**P01629, Ig kappa chain V-II region 2S1.3 in Mus musculus**

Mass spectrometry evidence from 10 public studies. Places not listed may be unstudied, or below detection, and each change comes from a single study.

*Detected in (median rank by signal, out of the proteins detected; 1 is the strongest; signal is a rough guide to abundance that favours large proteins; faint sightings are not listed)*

- blood plasma [#260 of 800 (8 studies, middle half 210 to 390)]
- ascites [#520 of 1500 (2 studies, 500 to 530)]

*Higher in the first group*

- blood plasma of haptoglobin-knockout mice; 12 days after Trypanosoma brucei brucei infection vs before infection, in haptoglobin-knockout mice: 15x (n=3)